**Protein content of the whole mouse brain at embryonic day 18.5 (1 to 308 of 3393)**

Whole brains were taken from wild-type male mouse embryos shortly before birth, at embryonic day 18.5, and their proteins were measured by label-free data-independent mass spectrometry. These animals were the wild-type controls for a study of THOC2, the largest subunit of the TREX complex, which couples transcription to mRNA export.

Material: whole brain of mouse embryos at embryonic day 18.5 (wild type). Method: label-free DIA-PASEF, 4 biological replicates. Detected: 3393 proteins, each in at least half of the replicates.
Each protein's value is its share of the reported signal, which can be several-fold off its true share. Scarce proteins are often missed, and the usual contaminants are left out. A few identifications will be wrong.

H3c1 [P68433]: 61000 ppm
H4c1 [P62806]: 43000 ppm
Tuba1a [P68369]: 33000 ppm
H2bc7/H2bc14/H2bc3/… [P10853]: 27000 ppm
Actb/Actg1 [P60710]: 27000 ppm
H2ac4/H2ac6/H2ac7/… [C0HKE1]: 26000 ppm
Tubb4b [P68372]: 22000 ppm
Hba [P01942]: 18000 ppm
H1-3 [P43277]: 15000 ppm
Ubb/Ubc/Rps27a/… [P0CG49]: 14000 ppm
Hspa8 [P63017]: 9700 ppm
Tubb2a [Q7TMM9]: 8600 ppm
Prdx2 [Q61171]: 7600 ppm
Tubb5 [P99024]: 7200 ppm
Hsp90ab1 [P11499]: 6900 ppm
Calm1/Calm2/Calm3 [P0DP26]: 6500 ppm
Eno1 [P17182]: 6300 ppm
Pafah1b3 [Q61205]: 6200 ppm
Ckb [Q04447]: 5900 ppm
Hbb-b1 [P02088]: 5400 ppm
Tubb3 [Q9ERD7]: 5000 ppm
Ywhaz [P63101]: 4900 ppm
Ywhab [Q9CQV8]: 4800 ppm
Pebp1 [P70296]: 4600 ppm
Dpysl2 [O08553]: 4200 ppm
Gng2 [P63213]: 4100 ppm
Stmn1 [P54227]: 3900 ppm
Ppia [P17742]: 3900 ppm
Atp5f1a [Q03265]: 3800 ppm
Pkm [P52480]: 3700 ppm
Cfl1 [P18760]: 3600 ppm
Hnrnpa2b1 [O88569]: 3400 ppm
Basp1 [Q91XV3]: 3300 ppm
Map1b [P14873]: 3300 ppm
Dpysl3 [Q62188]: 3100 ppm
Fabp7 [P51880]: 3000 ppm
Eef1a1 [P10126]: 2900 ppm
Hnrnpk [P61979]: 2800 ppm
Ywhag [P61982]: 2800 ppm
Crmp1 [P97427]: 2800 ppm
Uchl1 [Q9R0P9]: 2700 ppm
Tubb6 [Q922F4]: 2700 ppm
Slc25a4 [P48962]: 2600 ppm
H1-5 [P43276]: 2500 ppm
Tubb4a [Q9D6F9]: 2500 ppm
H1-4 [P43274]: 2500 ppm
Arf3/Arf1 [P61205]: 2400 ppm
Eif4a1 [P60843]: 2400 ppm
Atp5f1b [P56480]: 2300 ppm
Cs [Q9CZU6]: 2200 ppm
Alb [P07724]: 2200 ppm
Matr3 [Q8K310]: 2200 ppm
Pgk1 [P09411]: 2100 ppm
Ddah2 [Q99LD8]: 2100 ppm
Pfn1 [P62962]: 2100 ppm
H2az1/H2az2 [P0C0S6]: 2100 ppm
Gdi1 [P50396]: 2000 ppm
Dcx [O88809]: 1900 ppm
Vcp [Q01853]: 1900 ppm
Mdh2 [P08249]: 1900 ppm
Ncam1 [P13595]: 1900 ppm
Slc25a5 [P51881]: 1800 ppm
Spin1 [Q61142]: 1800 ppm
Rplp0 [P14869]: 1700 ppm
H1-1 [P43275]: 1700 ppm
Gapdh [P16858]: 1700 ppm
Hnrnpu [Q8VEK3]: 1700 ppm
Rps3 [P62908]: 1700 ppm
Fabp5 [Q05816]: 1700 ppm
Prdx1 [P35700]: 1700 ppm
Ywhaq [P68254]: 1700 ppm
Rps25 [P62852]: 1700 ppm
Ube2n [P61089]: 1600 ppm
Uba1 [Q02053]: 1600 ppm
Ldhb [P16125]: 1600 ppm
Hnrnph1 [O35737]: 1500 ppm
Hspa5 [P20029]: 1500 ppm
Rpl11 [Q9CXW4]: 1500 ppm
Rpl13a [P19253]: 1500 ppm
Rpl4 [Q9D8E6]: 1500 ppm
Ina [P46660]: 1500 ppm
Hsp90b1 [P08113]: 1400 ppm
Rps6 [P62754]: 1400 ppm
Rpl31 [P62900]: 1400 ppm
Atp1a2 [Q6PIE5]: 1400 ppm
Ldha [P06151]: 1400 ppm
Rps28 [P62858]: 1400 ppm
Mdh1 [P14152]: 1400 ppm
Vim [P20152]: 1300 ppm
Gnao1 [P18872]: 1300 ppm
Lmnb1 [P14733]: 1300 ppm
Hnrnpd [Q60668]: 1300 ppm
Txn [P10639]: 1300 ppm
Ran [P62827]: 1300 ppm
Map1lc3b [Q9CQV6]: 1200 ppm
Rab11b [P46638]: 1200 ppm
Rps9 [Q6ZWN5]: 1200 ppm
Arhgdia [Q99PT1]: 1200 ppm
Rpl7a [P12970]: 1200 ppm
Rpl13 [P47963]: 1200 ppm
Rplp1 [P47955]: 1200 ppm
Rps16 [P14131]: 1100 ppm
Trim28 [Q62318]: 1100 ppm
Rpl18 [P35980]: 1100 ppm
Cox4i1 [P19783]: 1100 ppm
Rpl27a [P14115]: 1100 ppm
Ywhae [P62259]: 1100 ppm
Rplp2 [P99027]: 1100 ppm
Rps14 [P62264]: 1100 ppm
Aldoa [P05064]: 1100 ppm
Macroh2a2 [Q8CCK0]: 1100 ppm
Cct3 [P80318]: 1100 ppm
Macroh2a1 [Q9QZQ8]: 1000 ppm
Idh1 [O88844]: 1000 ppm
Hspa4 [Q61316]: 1000 ppm
Rps18 [P62270]: 1000 ppm
Acot7 [Q91V12]: 1000 ppm
Dpysl5 [Q9EQF6]: 1000 ppm
Cct8 [P42932]: 1000 ppm
Rab7a [P51150]: 1000 ppm
Rap1b [Q99JI6]: 1000 ppm
Rps13 [P62301]: 1000 ppm
Tpi1 [P17751]: 1000 ppm
Ddx17 [Q501J6]: 1000 ppm
Hsp90aa1 [P07901]: 1000 ppm
Fus [P56959]: 990 ppm
Map4 [P27546]: 990 ppm
Sfpq [Q8VIJ6]: 990 ppm
Srsf2 [Q62093]: 990 ppm
Igf2bp1 [O88477]: 990 ppm
Nme1 [P15532]: 990 ppm
Gdi2 [Q61598]: 980 ppm
Park7 [Q99LX0]: 980 ppm
Atp2a2 [O55143]: 970 ppm
Ywhah [P68510]: 970 ppm
Dstn [Q9R0P5]: 950 ppm
Aco2 [Q99KI0]: 950 ppm
Cct4 [P80315]: 940 ppm
Pgls [Q9CQ60]: 930 ppm
Pcbp2 [Q61990]: 920 ppm
Mapt [P10637]: 900 ppm
Rab1a [P62821]: 890 ppm
Map2 [P20357]: 890 ppm
Got2 [P05202]: 890 ppm
Cct6a [P80317]: 880 ppm
Lrrc47 [Q505F5]: 880 ppm
Pgam1 [Q9DBJ1]: 860 ppm
Katnal1 [Q8K0T4]: 840 ppm
Sptan1 [P16546]: 840 ppm
Cox5a [P12787]: 830 ppm
Ddx5 [Q61656]: 830 ppm
Snrpd3 [P62320]: 830 ppm
Tcp1 [P11983]: 830 ppm
Tkt [P40142]: 830 ppm
Glrx3 [Q9CQM9]: 820 ppm
Dync1h1 [Q9JHU4]: 820 ppm
Rps20 [P60867]: 810 ppm
Stip1 [Q60864]: 810 ppm
Set [Q9EQU5]: 810 ppm
Eef2 [P58252]: 800 ppm
Mtatp8 [P03930]: 800 ppm
Srsf3 [P84104]: 790 ppm
Ddx39a [Q8VDW0]: 780 ppm
Rps8 [P62242]: 780 ppm
Hnrnpa3 [Q8BG05]: 780 ppm
Gnai2 [P08752]: 770 ppm
Mtco2 [P00405]: 770 ppm
Pgrmc1 [O55022]: 770 ppm
Rpl17 [Q9CPR4]: 760 ppm
Rpsa [P14206]: 750 ppm
Fgg [Q8VCM7]: 740 ppm
Rps15a [P62245]: 730 ppm
Rpl21 [O09167]: 730 ppm
Canx [P35564]: 730 ppm
Rack1 [P68040]: 730 ppm
Cox5b [P19536]: 730 ppm
Marcks [P26645]: 730 ppm
Nme2 [Q01768]: 720 ppm
Pdia3 [P27773]: 720 ppm
Rtn4 [Q99P72]: 720 ppm
Gng4 [P50153]: 710 ppm
Rab2a [P53994]: 710 ppm
Hspd1 [P63038]: 700 ppm
Hnrnpa1 [P49312]: 700 ppm
Snap91 [Q61548]: 690 ppm
Eef1g [Q9D8N0]: 690 ppm
Hnrnpab [Q99020]: 680 ppm
Rpl14 [Q9CR57]: 680 ppm
Tf [Q921I1]: 670 ppm
Ndufa4 [Q62425]: 670 ppm
Arpc4 [P59999]: 670 ppm
Acat2 [Q8CAY6]: 670 ppm
Rpl6 [P47911]: 670 ppm
Syncrip [Q7TMK9]: 660 ppm
Sh3bgrl [Q9JJU8]: 660 ppm
Prdx5 [P99029]: 650 ppm
Prmt1 [Q9JIF0]: 650 ppm
Hspa9 [P38647]: 640 ppm
Vat1 [Q62465]: 640 ppm
Camk2b [P28652]: 630 ppm
Gna11 [P21278]: 630 ppm
Cplx2 [P84086]: 630 ppm
Tuba4a [P68368]: 630 ppm
Cand1 [Q6ZQ38]: 630 ppm
Dbn1 [Q9QXS6]: 620 ppm
Banf1 [O54962]: 620 ppm
Kras [P32883]: 620 ppm
Rpl9 [P51410]: 620 ppm
Sptbn1 [Q62261]: 620 ppm
Npepps [Q11011]: 610 ppm
Psma7 [Q9Z2U0]: 610 ppm
Hnrnpc [Q9Z204]: 600 ppm
Fscn1 [Q61553]: 600 ppm
Atp5mf [P56135]: 600 ppm
Ube2v1 [Q9CZY3]: 590 ppm
Nedd8 [P29595]: 590 ppm
St13 [Q99L47]: 580 ppm
Rpl35a [O55142]: 580 ppm
Rps26 [P62855]: 580 ppm
Oxct1 [Q9D0K2]: 580 ppm
Ncl [P09405]: 570 ppm
Vsnl1 [P62761]: 570 ppm
Serpinh1 [P19324]: 560 ppm
P4hb [P09103]: 550 ppm
Got1 [P05201]: 550 ppm
Nap1l1 [P28656]: 550 ppm
Cxadr [P97792]: 550 ppm
Pdia6 [Q922R8]: 550 ppm
Rps19 [Q9CZX8]: 540 ppm
Ppp3ca [P63328]: 540 ppm
Cct2 [P80314]: 530 ppm
Otub1 [Q7TQI3]: 530 ppm
Calb1 [P12658]: 530 ppm
Ybx1 [P62960]: 530 ppm
Npm1 [Q61937]: 530 ppm
Dclk1 [Q9JLM8]: 530 ppm
Elavl2 [Q60899]: 530 ppm
Glud1 [P26443]: 520 ppm
Ssb [P32067]: 520 ppm
Hp1bp3 [Q3TEA8]: 520 ppm
Atp5me [Q06185]: 520 ppm
Rbmxl1 [Q91VM5]: 510 ppm
Erp29 [P57759]: 510 ppm
Acly [Q91V92]: 510 ppm
Gnaq [P21279]: 510 ppm
Blmh [Q8R016]: 510 ppm
Psmc3 [O88685]: 510 ppm
Rap1a [P62835]: 510 ppm
Usp5 [P56399]: 510 ppm
Atp2b1 [G5E829]: 510 ppm
Psmc2 [P46471]: 500 ppm
Lrrc59 [Q922Q8]: 500 ppm
Tardbp [Q921F2]: 500 ppm
Psmb2 [Q9R1P3]: 500 ppm
Serbp1 [Q9CY58]: 500 ppm
Nova1 [Q9JKN6]: 500 ppm
Acat1 [Q8QZT1]: 500 ppm
Fkbp1a [P26883]: 490 ppm
Rps4x [P62702]: 490 ppm
Rab5a [Q9CQD1]: 490 ppm
Rps7 [P62082]: 490 ppm
Srm [Q64674]: 490 ppm
Ranbp1 [P34022]: 490 ppm
Crip2 [Q9DCT8]: 490 ppm
Uqcrc2 [Q9DB77]: 480 ppm
Apoa1 [Q00623]: 480 ppm
Nsfl1c [Q9CZ44]: 480 ppm
Anp32a [O35381]: 480 ppm
Ruvbl1 [P60122]: 480 ppm
Ppib [P24369]: 470 ppm
Actr3 [Q99JY9]: 470 ppm
Rufy3 [Q9D394]: 470 ppm
Elavl1 [P70372]: 470 ppm
Cct5 [P80316]: 470 ppm
Atp1a3 [Q6PIC6]: 460 ppm
Fasn [P19096]: 460 ppm
Atp6v1a [P50516]: 460 ppm
Rpl7 [P14148]: 460 ppm
Mtpn [P62774]: 460 ppm
Ddx3x [Q62167]: 450 ppm
Cmpk1 [Q9DBP5]: 450 ppm
Pafah1b2 [Q61206]: 450 ppm
Tufm [Q8BFR5]: 450 ppm
Rpl12 [P35979]: 450 ppm
Prkacb [P68181]: 440 ppm
Atp6v0a1 [Q9Z1G4]: 440 ppm
Palm [Q9Z0P4]: 440 ppm
Hmgb3 [O54879]: 440 ppm
Srsf1 [Q6PDM2]: 440 ppm
Naca [P70670]: 440 ppm
Srsf6 [Q3TWW8]: 430 ppm
Hint1 [P70349]: 430 ppm
Casp3 [P70677]: 430 ppm
Hnrnpm [Q9D0E1]: 430 ppm
Nsf [P46460]: 430 ppm
Sod1 [P08228]: 430 ppm
Vdac2 [Q60930]: 430 ppm
Nap1l4 [Q78ZA7]: 430 ppm
Eif4a2 [P10630]: 420 ppm
Rps2 [P25444]: 420 ppm
Mapre1 [Q61166]: 420 ppm
Ufm1 [P61961]: 420 ppm
Dnm1 [P39053]: 420 ppm
Ndufs3 [Q9DCT2]: 420 ppm
Lsm2 [O35900]: 420 ppm
Rpl22 [P67984]: 420 ppm
Khsrp [Q3U0V1]: 420 ppm
Psma6 [Q9QUM9]: 420 ppm

Proteins of growing axons and developing neurons rank high, including Tubb3, stathmin, Basp1, Map1b and the collapsin response mediator proteins Dpysl2, Dpysl3 and Crmp1, alongside the radial glial marker Fabp7. Histones are among the most abundant entries, as expected in a tissue still packed with dividing progenitor nuclei. Hemoglobin chains come from blood retained in the unperfused tissue.